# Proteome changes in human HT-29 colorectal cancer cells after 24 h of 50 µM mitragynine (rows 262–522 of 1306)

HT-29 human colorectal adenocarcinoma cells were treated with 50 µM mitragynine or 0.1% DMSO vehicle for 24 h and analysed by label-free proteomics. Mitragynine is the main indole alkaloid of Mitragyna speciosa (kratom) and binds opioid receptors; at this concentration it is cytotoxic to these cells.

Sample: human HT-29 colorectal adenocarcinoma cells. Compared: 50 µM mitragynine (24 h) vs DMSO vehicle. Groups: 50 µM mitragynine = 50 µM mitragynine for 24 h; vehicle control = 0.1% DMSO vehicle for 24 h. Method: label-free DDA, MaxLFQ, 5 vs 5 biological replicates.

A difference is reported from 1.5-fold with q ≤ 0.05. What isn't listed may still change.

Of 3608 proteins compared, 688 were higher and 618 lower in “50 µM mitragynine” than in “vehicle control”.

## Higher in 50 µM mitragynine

| symbol | protein name | fold | same direction in |
| --- | --- | --- | --- |
| NKAP | NF-kappa-B-activating protein | 2.7-fold | 5/5 |
| MCM3AP | Germinal-center associated nuclear protein | 2.7-fold | 5/5 |
| GNL3 | Guanine nucleotide-binding protein-like 3 | 2.7-fold | 5/5 |
| FGFR2-AHCYL1 | Adenosylhomocysteinase | 2.7-fold | 5/5 |
| SRRM2 | Serine/arginine repetitive matrix protein 2 | 2.7-fold | 5/5 |
| DSG2 | Desmoglein-2 | 2.7-fold | 5/5 |
| FAM241A | Uncharacterized protein FAM241A | 2.7-fold | 5/5 |
| PDXDC1 | Pyridoxal-dependent decarboxylase domain-containing protein 1 | 2.7-fold | 5/5 |
| KMT2A | Histone-lysine N-methyltransferase 2A | 2.7-fold | 5/5 |
| SLC38A10 | Solute carrier family 38 member 10 | 2.7-fold | 5/5 |
| APP | Amyloid-beta precursor protein | 2.7-fold | 5/5 |
| TOLLIP | Toll-interacting protein | 2.7-fold | 5/5 |
| FGFR1 | Fibroblast growth factor receptor 1 | 2.7-fold | 5/5 |
| PRDM2 | PR domain zinc finger protein 2 | 2.7-fold | 5/5 |
| ZNF800 | Zinc finger protein 800 | 2.6-fold | 5/5 |
| MFGE8 | Lactadherin | 2.6-fold | 5/5 |
| HZGJ | Dynein axonemal assembly factor 10 | 2.6-fold | 5/5 |
| ZC3H11A | Zinc finger CCCH domain-containing protein 11A | 2.6-fold | 5/5 |
| ZRSR2P1 | U2 small nuclear ribonucleoprotein auxiliary factor 35 kDa subunit-related protein 1 | 2.6-fold | 5/5 |
| PMVK | Phosphomevalonate kinase | 2.6-fold | 5/5 |
| NPNT | Nephronectin | 2.6-fold | 4/5 |
| SP110 | Sp110 nuclear body protein | 2.6-fold | 5/5 |
| SLC4A1AP | Kanadaptin | 2.6-fold | 5/5 |
| DNAJC25 | DnaJ homolog subfamily C member 25 | 2.6-fold | 4/4 |
| FSAF1 | 40S small subunit processome assembly factor 1 | 2.6-fold | 5/5 |
| SELENOS | Selenoprotein S | 2.6-fold | 5/5 |
| RPF1 | Ribosome production factor 1 | 2.6-fold | 5/5 |
| SLC39A14 | Metal cation symporter ZIP14 | 2.6-fold | 5/5 |
| RPL29 | Large ribosomal subunit protein eL29 | 2.6-fold | 5/5 |
| LCOR | Ligand-dependent corepressor | 2.6-fold | 5/5 |
| OCLN | Occludin | 2.6-fold | 5/5 |
| RABAC1 | Prenylated Rab acceptor protein 1 | 2.5-fold | 5/5 |
| DNAJB4 | DnaJ homolog subfamily B member 4 | 2.5-fold | 5/5 |
| CA12 | Carbonic anhydrase 12 | 2.5-fold | 5/5 |
| ZCCHC17 | Zinc finger CCHC domain-containing protein 17 | 2.5-fold | 5/5 |
| ZNF280C | Zinc finger protein 280C | 2.5-fold | 5/5 |
| RPL36A | Large ribosomal subunit protein eL42 | 2.5-fold | 5/5 |
| MAFF | Transcription factor MafF | 2.5-fold | 5/5 |
| HID1 | Protein HID1 | 2.5-fold | 5/5 |
| CHD7 | Chromodomain-helicase-DNA-binding protein 7 | 2.5-fold | 5/5 |
| RPL17 | Large ribosomal subunit protein uL22 | 2.5-fold | 5/5 |
| ASNS | Asparagine synthetase [glutamine-hydrolyzing] | 2.5-fold | 5/5 |
| APLP2 | Amyloid beta precursor like protein 2 | 2.5-fold | 5/5 |
| MON2 | Protein MON2 homolog | 2.5-fold | 5/5 |
| GALNT3 | Polypeptide N-acetylgalactosaminyltransferase 3 | 2.5-fold | 5/5 |
| PPIG | Peptidyl-prolyl cis-trans isomerase G | 2.5-fold | 5/5 |
| TNKS1BP1 | 182 kDa tankyrase-1-binding protein | 2.4-fold | 5/5 |
| PARP12 | Protein mono-ADP-ribosyltransferase PARP12 | 2.4-fold | 5/5 |
| ARL6IP4 | ADP-ribosylation factor-like protein 6-interacting protein 4 | 2.4-fold | 5/5 |
| SHC1 | SHC-transforming protein 1 | 2.4-fold | 5/5 |
| GABARAPL2 | Gamma-aminobutyric acid receptor-associated protein-like 2 | 2.4-fold | 5/5 |
| POM121 | Nuclear envelope pore membrane protein POM 121 | 2.4-fold | 5/5 |
| TCOF1 | Treacle protein | 2.4-fold | 5/5 |
| RPL13A | Large ribosomal subunit protein uL13 | 2.4-fold | 5/5 |
| RHOF | Rho-related GTP-binding protein RhoF | 2.4-fold | 5/5 |
| DNTTIP2 | Deoxynucleotidyltransferase terminal-interacting protein 2 | 2.4-fold | 5/5 |
| BRD1 | Bromodomain-containing protein 1 | 2.4-fold | 5/5 |
| CDK13 | Cyclin-dependent kinase 13 | 2.4-fold | 5/5 |
| PARP9 | Protein mono-ADP-ribosyltransferase PARP9 | 2.4-fold | 5/5 |
| HOXB6 | Homeobox protein Hox-B6 | 2.4-fold | 5/5 |
| LIN54 | Protein lin-54 homolog | 2.4-fold | 5/5 |
| RPL24 | Large ribosomal subunit protein eL24 | 2.4-fold | 5/5 |
| REXO4 | RNA exonuclease 4 | 2.3-fold | 5/5 |
| METAP2 | Methionine aminopeptidase 2 | 2.3-fold | 5/5 |
| LDLR | Low-density lipoprotein receptor | 2.3-fold | 5/5 |
| SLC3A2 | Amino acid transporter heavy chain SLC3A2 | 2.3-fold | 5/5 |
| MISP | Mitotic interactor and substrate of PLK1 | 2.3-fold | 5/5 |
| BCAS1 | Breast carcinoma-amplified sequence 1 | 2.3-fold | 5/5 |
| RPL28 | Large ribosomal subunit protein eL28 | 2.3-fold | 5/5 |
| CDH1 | Cadherin-1 | 2.3-fold | 5/5 |
| SNIP1 | Smad nuclear-interacting protein 1 | 2.3-fold | 5/5 |
| H2AX | Histone H2AX | 2.3-fold | 5/5 |
| RPL13 | Large ribosomal subunit protein eL13 | 2.3-fold | 5/5 |
| MEN1 | Menin | 2.3-fold | 5/5 |
| RRS1 | Ribosome biogenesis regulatory protein homolog | 2.3-fold | 5/5 |
| RPS19BP1 | Active regulator of SIRT1 | 2.3-fold | 5/5 |
| PPP1R10 | Serine/threonine-protein phosphatase 1 regulatory subunit 10 | 2.3-fold | 5/5 |
| RPS26 | Small ribosomal subunit protein eS26 | 2.3-fold | 5/5 |
| ZYX | Zyxin | 2.3-fold | 5/5 |
| CUSTOS | Protein CUSTOS | 2.3-fold | 5/5 |
| PRKCA | Protein kinase C alpha type | 2.3-fold | 5/5 |
| INO80 | Chromatin-remodeling ATPase INO80 | 2.3-fold | 5/5 |
| MET | Hepatocyte growth factor receptor | 2.3-fold | 5/5 |
| TELO2 | Telomere length regulation protein TEL2 homolog | 2.3-fold | 5/5 |
| MRPS18A | Large ribosomal subunit protein mL66 | 2.3-fold | 5/5 |
| H2BC12 | Histone H2B type 1-K | 2.3-fold | 5/5 |
| SCAF1 | Splicing factor, arginine/serine-rich 19 | 2.3-fold | 5/5 |
| DIPK2A | Divergent protein kinase domain 2A | 2.3-fold | 4/4 |
| CSTF2 | Cleavage stimulation factor subunit 2 | 2.3-fold | 5/5 |
| CAMK2B | Calcium/calmodulin-dependent protein kinase type II subunit beta | 2.3-fold | 3/3 |
| ALDH3B1 | Aldehyde dehydrogenase family 3 member B1 | 2.3-fold | 5/5 |
| PRDM10 | PR domain zinc finger protein 10 | 2.3-fold | 5/5 |
| VPS13A | Intermembrane lipid transfer protein VPS13A | 2.3-fold | 5/5 |
| GBF1 | Golgi-specific brefeldin A-resistance guanine nucleotide exchange factor 1 | 2.2-fold | 5/5 |
| EMC4 | ER membrane protein complex subunit 4 | 2.2-fold | 5/5 |
| MMP24OS | Protein MMP24OS | 2.2-fold | 4/5 |
| IGSF3 | Immunoglobulin superfamily member 3 | 2.2-fold | 5/5 |
| CENPV | Centromere protein V | 2.2-fold | 5/5 |
| RBBP6 | E3 ubiquitin-protein ligase RBBP6 | 2.2-fold | 5/5 |
| THBS1 | Thrombospondin-1 | 2.2-fold | 5/5 |
| EMC6 | ER membrane protein complex subunit 6 | 2.2-fold | 5/5 |
| Myo6-008 | Unconventional myosin-VI | 2.2-fold | 5/5 |
| DNAJC21 | DnaJ homolog subfamily C member 21 | 2.2-fold | 3/3 |
| SRSF11 | Serine/arginine-rich splicing factor 11 | 2.2-fold | 5/5 |
| RPL27 | Large ribosomal subunit protein eL27 | 2.2-fold | 5/5 |
| ZNF668 | Zinc finger protein 668 | 2.2-fold | 5/5 |
| GOLGA3 | Golgin subfamily A member 3 | 2.2-fold | 5/5 |
| CCDC137 | Coiled-coil domain-containing protein 137 | 2.2-fold | 5/5 |
| CENPC | Centromere protein C | 2.2-fold | 5/5 |
| TINAGL1 | Tubulointerstitial nephritis antigen-like | 2.2-fold | 5/5 |
| ZNF579 | Zinc finger protein 579 | 2.2-fold | 5/5 |
| PSMG1 | Proteasome assembly chaperone 1 | 2.2-fold | 5/5 |
| FAM241B | Protein FAM241B | 2.2-fold | 5/5 |
| DENND4C | DENN domain-containing protein 4C | 2.2-fold | 5/5 |
| UTP14A | U3 small nucleolar RNA-associated protein 14 homolog A | 2.2-fold | 5/5 |
| POGZ | Pogo transposable element with ZNF domain | 2.2-fold | 5/5 |
| H4C1 | Histone H4 | 2.2-fold | 5/5 |
| ELOVL1 | Very long chain fatty acid elongase 1 | 2.2-fold | 5/5 |
| THRAP3 | Thyroid hormone receptor-associated protein 3 | 2.2-fold | 5/5 |
| CYTB | Cytochrome b | 2.2-fold | 5/5 |
| AKAP1 | A-kinase anchor protein 1, mitochondrial | 2.2-fold | 5/5 |
| MX2 | Interferon-induced GTP-binding protein Mx2 | 2.2-fold | 5/5 |
| RPL19 | Large ribosomal subunit protein eL19 | 2.2-fold | 5/5 |
| ERBB2 | Receptor tyrosine-protein kinase erbB-2 | 2.2-fold | 4/4 |
| ZMYM3 | Zinc finger MYM-type protein 3 | 2.1-fold | 5/5 |
| ADAR | Double-stranded RNA-specific adenosine deaminase | 2.1-fold | 5/5 |
| RAI1 | Retinoic acid-induced protein 1 | 2.1-fold | 5/5 |
| MBNL1 | Muscleblind-like protein 1 | 2.1-fold | 5/5 |
| GOSR2 | Golgi SNAP receptor complex member 2 | 2.1-fold | 5/5 |
| REEP3 | Receptor expression-enhancing protein 3 | 2.1-fold | 5/5 |

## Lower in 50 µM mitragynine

| gene | description | fold | same direction in |
| --- | --- | --- | --- |
| IQGAP2 | Ras GTPase-activating-like protein IQGAP2 | 2.2-fold | 5/5 |
| UGT1A10 | UDP-glucuronosyltransferase 1A10 | 2.2-fold | 5/5 |
| EIF2S3 | Eukaryotic translation initiation factor 2 subunit 3 | 2.2-fold | 5/5 |
| MRPL41 | Large ribosomal subunit protein mL41 | 2.2-fold | 5/5 |
| PLA2G4A | Cytosolic phospholipase A2 | 2.2-fold | 5/5 |
| ABCB7 | Iron-sulfur clusters transporter ABCB7, mitochondrial | 2.2-fold | 5/5 |
| SFXN3 | Sideroflexin-3 | 2.2-fold | 5/5 |
| UBE2E1 | Ubiquitin-conjugating enzyme E2 E1 | 2.2-fold | 5/5 |
| HAT1 | Histone acetyltransferase type B catalytic subunit | 2.2-fold | 5/5 |
| PTPMT1 | Phosphatidylglycerophosphatase and protein-tyrosine phosphatase 1 | 2.2-fold | 5/5 |
| KLK6 | Kallikrein-6 | 2.1-fold | 5/5 |
| CYBA | Cytochrome b-245 light chain | 2.1-fold | 5/5 |
| CHMP6 | Charged multivesicular body protein 6 | 2.1-fold | 5/5 |
| KDSR | 3-ketodihydrosphingosine reductase | 2.1-fold | 5/5 |
| YARS2 | Tyrosine--tRNA ligase, mitochondrial | 2.1-fold | 5/5 |
| RRM1 | Ribonucleoside-diphosphate reductase large subunit | 2.1-fold | 5/5 |
| A0A384MTZ1 | Cytochrome b-c1 complex subunit Rieske, mitochondrial | 2.1-fold | 5/5 |
| PSME3 | Proteasome activator complex subunit 3 | 2.1-fold | 4/4 |
| PSMB5 | Proteasome subunit beta type-5 | 2.1-fold | 5/5 |
| SFXN5 | Sideroflexin-5 | 2.1-fold | 5/5 |
| KDELR2 | ER lumen protein-retaining receptor 2 | 2.1-fold | 5/5 |
| PTBP3 | Polypyrimidine tract-binding protein 3 | 2.1-fold | 5/5 |
| MAN2A1 | Alpha-mannosidase 2 | 2.1-fold | 5/5 |
| MICU2 | Calcium uptake protein 2, mitochondrial | 2.1-fold | 5/5 |
| NME2 | Nucleoside diphosphate kinase B | 2.1-fold | 5/5 |
| HSD17B12 | Very-long-chain 3-oxoacyl-CoA reductase | 2.1-fold | 5/5 |
| RAB25 | Ras-related protein Rab-25 | 2.1-fold | 5/5 |
| CYFIP2 | Cytoplasmic FMR1-interacting protein 2 | 2.1-fold | 2/2 |
| NCLN | BOS complex subunit NCLN | 2.1-fold | 5/5 |
| SMARCAD1 | SWI/SNF-related matrix-associated actin-dependent regulator of chromatin subfamily A containing DEAD/H box 1 | 2.1-fold | 5/5 |
| RPS10 | Small ribosomal subunit protein eS10 | 2.1-fold | 5/5 |
| HSD17B11 | Estradiol 17-beta-dehydrogenase 11 | 2.1-fold | 5/5 |
| POLR2H | DNA-directed RNA polymerases I, II, and III subunit RPABC3 | 2.1-fold | 5/5 |
| UNG | Uracil-DNA glycosylase | 2.1-fold | 5/5 |
| EMC3 | ER membrane protein complex subunit 3 | 2.1-fold | 5/5 |
| ME2 | NAD-dependent malic enzyme, mitochondrial | 2.1-fold | 5/5 |
| PSMD3 | 26S proteasome non-ATPase regulatory subunit 3 | 2.1-fold | 5/5 |
| RPN2 | Dolichyl-diphosphooligosaccharide--protein glycosyltransferase subunit 2 | 2.1-fold | 5/5 |
| HELLS | Lymphoid-specific helicase | 2.1-fold | 5/5 |
| TXN | Thioredoxin | 2.1-fold | 5/5 |
| NAA10 | N-alpha-acetyltransferase 10 | 2-fold | 5/5 |
| RAB1B | Ras-related protein Rab-1B | 2-fold | 5/5 |
| SDHD | Succinate dehydrogenase [ubiquinone] cytochrome b small subunit, mitochondrial | 2-fold | 4/4 |
| VPS11 | Vacuolar protein sorting-associated protein 11 homolog | 2-fold | 4/4 |
| BAX | Apoptosis regulator BAX | 2-fold | 5/5 |
| MSMO1 | Methylsterol monooxygenase 1 | 2-fold | 5/5 |
| METTL15 | 12S rRNA N(4)-cytidine methyltransferase METTL15 | 2-fold | 5/5 |
| MOV10 | Helicase MOV-10 | 2-fold | 5/5 |
| PCBD1 | Pterin-4-alpha-carbinolamine dehydratase | 2-fold | 5/5 |
| TMEM68 | DGAT1/2-independent enzyme synthesizing storage lipids | 2-fold | 5/5 |
| TMED2 | Transmembrane emp24 domain-containing protein 2 | 2-fold | 5/5 |
| ILVBL | 2-hydroxyacyl-CoA lyase 2 | 2-fold | 5/5 |
| NDUFA5 | NADH dehydrogenase [ubiquinone] 1 alpha subcomplex subunit 5 | 2-fold | 5/5 |
| SLIRP | SRA stem-loop-interacting RNA-binding protein, mitochondrial | 2-fold | 5/5 |
| SF3B3 | Splicing factor 3B subunit 3 | 2-fold | 5/5 |
| ABCC4 | ATP-binding cassette sub-family C member 4 | 2-fold | 5/5 |
| HSPE1 | 10 kDa heat shock protein, mitochondrial | 2-fold | 5/5 |
| EPCAM | Epithelial cell adhesion molecule | 2-fold | 5/5 |
| MLEC | Malectin | 2-fold | 5/5 |
| BRI3BP | BRI3-binding protein | 2-fold | 5/5 |
| DHODH | Dihydroorotate dehydrogenase (quinone), mitochondrial | 2-fold | 5/5 |
| CHID1 | Chitinase domain-containing protein 1 | 2-fold | 5/5 |
| PI4KA | Phosphatidylinositol 4-kinase alpha | 2-fold | 2/2 |
| EMC1 | ER membrane protein complex subunit 1 | 2-fold | 5/5 |
| NIPSNAP2 | Protein NipSnap homolog 2 | 2-fold | 5/5 |
| NUDT21 | Cleavage and polyadenylation specificity factor subunit 5 | 2-fold | 5/5 |
| CUL2 | Cullin-2 | 2-fold | 5/5 |
| PTK7 | Inactive tyrosine-protein kinase 7 | 2-fold | 2/2 |
| MTX1 | Metaxin-1 | 2-fold | 5/5 |
| CARHSP1 | Calcium-regulated heat-stable protein 1 | 2-fold | 5/5 |
| SLC25A11 | Mitochondrial 2-oxoglutarate/malate carrier protein | 2-fold | 5/5 |
| HMGB1 | High mobility group protein B1 | 2-fold | 5/5 |
| CRNKL1 | Crooked neck-like protein 1 | 2-fold | 5/5 |
| SFXN1 | Sideroflexin-1 | 2-fold | 5/5 |
| B3KUE6 | cDNA FLJ39696 fis, clone SMINT2011033, highly similar to Sorting and assembly machinery component 50 homolog | 2-fold | 5/5 |
| ZMPSTE24 | CAAX prenyl protease 1 homolog | 2-fold | 5/5 |
| OCIAD2 | OCIA domain-containing protein 2 | 2-fold | 5/5 |
| MGST1 | Microsomal glutathione S-transferase 1 | 2-fold | 5/5 |
| WLS | Protein wntless homolog | 2-fold | 5/5 |
| CSNK2A1 | Casein kinase II subunit alpha | 2-fold | 5/5 |
| PARK7 | Parkinson disease protein 7 | 1.9-fold | 5/5 |
| SLC25A19 | Mitochondrial thiamine pyrophosphate carrier | 1.9-fold | 5/5 |
| RHOT1 | Mitochondrial Rho GTPase 1 | 1.9-fold | 5/5 |
| SDR39U1 | Epimerase family protein SDR39U1 | 1.9-fold | 5/5 |
| SUN2 | SUN domain-containing protein 2 | 1.9-fold | 5/5 |
| ERMP1 | Endoplasmic reticulum metallopeptidase 1 | 1.9-fold | 5/5 |
| MRPL13 | Large ribosomal subunit protein uL13m | 1.9-fold | 5/5 |
| RAN | GTP-binding nuclear protein Ran | 1.9-fold | 5/5 |
| TMEM126A | Transmembrane protein 126A | 1.9-fold | 5/5 |
| NDUFA12 | NADH dehydrogenase [ubiquinone] 1 alpha subcomplex subunit 12 | 1.9-fold | 5/5 |
| SLC25A4 | ADP/ATP translocase 1 | 1.9-fold | 5/5 |
| DDOST | Dolichyl-diphosphooligosaccharide--protein glycosyltransferase 48 kDa subunit | 1.9-fold | 5/5 |
| PGM2 | Phosphopentomutase | 1.9-fold | 5/5 |
| NNT | NAD(P) transhydrogenase, mitochondrial | 1.9-fold | 5/5 |
| SMU1 | WD40 repeat-containing protein SMU1 | 1.9-fold | 5/5 |
| NIPSNAP1 | Protein NipSnap homolog 1 | 1.9-fold | 5/5 |
| GAPDH | Glyceraldehyde-3-phosphate dehydrogenase | 1.9-fold | 5/5 |
| XAB2 | Pre-mRNA-splicing factor SYF1 | 1.9-fold | 5/5 |
| TAF2 | Transcription initiation factor TFIID subunit 2 | 1.9-fold | 4/4 |
| SH3BGRL | Adapter SH3BGRL | 1.9-fold | 5/5 |
| HM13 | Signal peptide peptidase | 1.9-fold | 5/5 |
| HADH | Hydroxyacyl-coenzyme A dehydrogenase, mitochondrial | 1.9-fold | 5/5 |
| HADHA | Trifunctional enzyme subunit alpha, mitochondrial | 1.9-fold | 5/5 |
| MRPS10 | Small ribosomal subunit protein uS10m | 1.9-fold | 5/5 |
| ABHD10 | Palmitoyl-protein thioesterase ABHD10, mitochondrial | 1.9-fold | 5/5 |
| LDHA | L-lactate dehydrogenase A chain | 1.9-fold | 5/5 |
| ATP6V1D | V-type proton ATPase subunit D | 1.9-fold | 4/4 |
| LPCAT4 | Lysophospholipid acyltransferase LPCAT4 | 1.9-fold | 5/5 |
| SLC25A3 | Solute carrier family 25 member 3 | 1.9-fold | 5/5 |
| FAF2 | FAS-associated factor 2 | 1.9-fold | 5/5 |
| HMGB3 | High mobility group protein B3 | 1.9-fold | 5/5 |
| MARS2 | Methionine--tRNA ligase, mitochondrial | 1.9-fold | 5/5 |
| BAK1 | Bcl-2 homologous antagonist/killer | 1.9-fold | 5/5 |
| ATP5F1C | ATP synthase F(1) complex subunit gamma, mitochondrial | 1.9-fold | 5/5 |
| CNOT1 | CCR4-NOT transcription complex subunit 1 | 1.9-fold | 5/5 |
| COQ6 | Ubiquinone biosynthesis monooxygenase COQ6, mitochondrial | 1.9-fold | 5/5 |
| MICOS13 | MICOS complex subunit MIC13 | 1.9-fold | 5/5 |
| ATAD3B | ATPase family AAA domain-containing protein 3B | 1.9-fold | 5/5 |
| TCIRG1 | V-type proton ATPase 116 kDa subunit a 3 | 1.9-fold | 5/5 |
| COX6A1 | Cytochrome c oxidase subunit 6A1, mitochondrial | 1.9-fold | 5/5 |
| SLC30A7 | Zinc transporter 7 | 1.9-fold | 5/5 |
| DLD | Dihydrolipoyl dehydrogenase, mitochondrial | 1.9-fold | 5/5 |
| MRPL17 | Large ribosomal subunit protein bL17m | 1.9-fold | 5/5 |
| MSI2 | RNA-binding protein Musashi homolog 2 | 1.9-fold | 5/5 |
| SLC37A4 | Glucose-6-phosphate exchanger SLC37A4 | 1.9-fold | 5/5 |
| PCBP3 | Poly(rC)-binding protein 3 | 1.9-fold | 3/3 |
| RBM3 | RNA-binding protein 3 | 1.9-fold | 5/5 |
| AGR3 | Anterior gradient protein 3 | 1.9-fold | 3/3 |
| NRM | Nurim | 1.9-fold | 4/4 |
| SAMM50 | Sorting and assembly machinery component 50 homolog | 1.8-fold | 5/5 |
| HDHD3 | Haloacid dehalogenase-like hydrolase domain-containing protein 3 | 1.8-fold | 5/5 |